NVIE_001930 (Putative sensor protein) in Nitrososphaera viennensis

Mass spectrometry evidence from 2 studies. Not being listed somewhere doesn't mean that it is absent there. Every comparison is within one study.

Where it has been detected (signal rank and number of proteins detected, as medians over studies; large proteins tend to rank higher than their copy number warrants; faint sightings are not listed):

cultured cells	#640 of 1000 (1 study)

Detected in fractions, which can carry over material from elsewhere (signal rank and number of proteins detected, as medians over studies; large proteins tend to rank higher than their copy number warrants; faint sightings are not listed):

cultured cells, membranes	#100 of 530 (1 study)

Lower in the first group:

0 mM vs 0.25 mM inorganic carbon, with pyruvate — Nitrososphaera viennensis strain EN76 cultures — 1.6-fold (n=5)